Title: Arabidopsis thaliana PRS2, Ribose-phosphate pyrophosphokinase 2, chloroplastic [Q42583]

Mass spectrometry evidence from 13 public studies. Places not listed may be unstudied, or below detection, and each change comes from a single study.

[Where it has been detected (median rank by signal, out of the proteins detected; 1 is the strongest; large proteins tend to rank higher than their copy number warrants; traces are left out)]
- cultured cells: #890 of 4700 (2 studies, 850 to 930)
- cell suspension culture: #1700 of 4800 (1 study)
- seed: #2900 of 7800 (1 study)
- seedling: #3000 of 5000 (2 studies, 2400 to 3700)
- root: #4500 of 7300 (2 studies, 4100 to 4900)

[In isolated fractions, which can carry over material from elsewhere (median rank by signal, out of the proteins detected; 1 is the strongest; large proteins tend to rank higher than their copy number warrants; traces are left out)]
- cultured cells, clathrin-coated vesicles: #690 of 3400 (1 study)
- cell suspension culture, soluble fraction: #940 of 6000 (1 study)
- seed, polysomes: #1400 of 6400 (1 study)

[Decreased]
- nitrogen starvation vs control with nitrogen, in atg5 knockout — Arabidopsis thaliana plants — 1.6x (n=4)

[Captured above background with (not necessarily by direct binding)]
- ACINUS-VENUS-TurboID pull-down vs YFP-TurboID control pull-down — anti-GFP pull-downs from nucleus-enriched extracts of 10-day-old Arabidopsis thaliana seedlings — quantified only in ACINUS bait (n=3)